**Escherichia coli Bifunctional glutathionylspermidine synthetase/amidase (gss)**

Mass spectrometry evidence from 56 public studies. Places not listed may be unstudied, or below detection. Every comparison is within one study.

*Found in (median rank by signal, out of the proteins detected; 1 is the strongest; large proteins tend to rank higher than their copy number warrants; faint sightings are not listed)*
cultured cells (Escherichia coli with Eggerthella lenta) [no. 360 of 1300 (1 study)]
cultured cells (Escherichia coli with Escherichia virus T7) [no. 800 of 2700 (1 study)]
cultured cells [no. 820 of 1900 (48 studies, middle half 570 to 1000)]
biofilm [no. 1100 of 2400 (1 study)]
cultured cells (Escherichia coli with Piromyces finnis) [no. 1100 of 1600 (1 study)]
cultured cells (Escherichia coli with Escherichia phage hildybeyeler) [no. 1600 of 2400 (1 study)]

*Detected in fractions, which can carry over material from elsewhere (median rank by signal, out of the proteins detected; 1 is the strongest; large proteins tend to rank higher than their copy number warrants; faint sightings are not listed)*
cultured cells, OOPS interphase [no. 300 of 1100 (1 study)]
cultured cells, soluble high molecular weight fraction [no. 530 of 1800 (1 study)]

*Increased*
pta mutant vs wild type, in Escherichia coli cells: 1.6x (n=3)
norvaline added vs no addition, editing-deficient IleRS with clpB deletion, in Escherichia coli K-12 cells: 1.7x (n=4)
periplasmic hGH production (Hbp signal peptide) vs empty vector, in Escherichia coli W3110 Δrha cells carrying a rhamnose-inducible expression vector, grown in LB: quantified only in Hbp-hGH (n=3)
exponential phase vs lag phase, in OOPS interphase (protein-RNA adducts) from UV-cross-linked Escherichia coli K-12 DH5α cells grown in M9LB medium: 1.4x (n=3)
nitroxoline-resistant mutant M1 vs wild type, in Escherichia coli ATCC 25922 grown to early stationary phase in Mueller-Hinton broth: 1.5x (n=4)
5x rnpA49 amplification vs rnpA49 parent, both at 40 C, in Escherichia coli K-12 MG1655 cultures: 1.3x (n=2)
glucose plus casamino acids vs glucose only, strain LY177, in Escherichia coli cells grown in M9 minimal medium: 1.5x (n=3)
Resc4 expression vs natural metC expression, in soluble fraction of E. coli delta metC cells grown in minimal medium to stationary phase: 1.8x (n=3)

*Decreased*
PDMS 1:80 vs PDMS 1:5 surface, in Escherichia coli K-12 cells adhered for 3 h to polydimethylsiloxane (PDMS) surfaces: 2x (n=4)
human serum vs RPMI medium, 2 h, in Escherichia coli clinical strain MS14384 cells: 1.7x (n=6)
hfq deletion vs wild type, in Escherichia coli K-12 MG1655 cells grown in Gutnick minimal medium and nitrogen-starved for 24 h: 2.1x (n=3)
0.45 mM glyphosate from start (chronic) vs vehicle control, in Escherichia coli K-12 MG1655 cultures in minimal medium: 2x (n=3)
0.95 mM glyphosate from start (chronic) vs vehicle control, in Escherichia coli K-12 MG1655 cultures in minimal medium: 2.8x (n=3)
0.95 mM glyphosate added at 4 h (acute) vs vehicle control, in Escherichia coli K-12 MG1655 cultures in minimal medium: 1.8x (n=3)